# NIPSNAP1 Nipsnap homolog 1 in Bos taurus

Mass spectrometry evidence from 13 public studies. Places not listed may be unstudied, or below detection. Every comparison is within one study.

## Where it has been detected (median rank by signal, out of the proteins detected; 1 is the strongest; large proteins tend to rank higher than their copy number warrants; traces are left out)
cerebral cortex  #420 of 1200 (1 study)
arcuate nucleus  #980 of 4300 (1 study)
granulosa cells  #1100 of 4100 (1 study)
myoblasts  #1300 of 4800 (1 study)
sperm  #920 of 2500 (1 study)
kidney  #1400 of 5200 (1 study)
4-6 cell embryo  #840 of 1600 (1 study)
anterior pituitary  #1300 of 3800 (1 study)
peripheral blood lymphocytes  #980 of 1900 (1 study)
embryo  #940 of 1700 (1 study)
8-12 cell embryo  #940 of 1600 (1 study)
cumulus cells  #1100 of 2100 (1 study)
blastocyst  #1200 of 2000 (1 study)
rumen epithelium  #1500 of 3000 (1 study)

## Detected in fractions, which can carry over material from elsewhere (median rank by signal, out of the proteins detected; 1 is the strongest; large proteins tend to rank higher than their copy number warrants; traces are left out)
rod outer segments, membranes  #570 of 2900 (1 study)

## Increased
conventional differentiation medium vs undifferentiated myoblasts in myoblast medium — primary bovine myoblast lines derived from skeletal muscle and expanded in culture — 1.5x (n=2)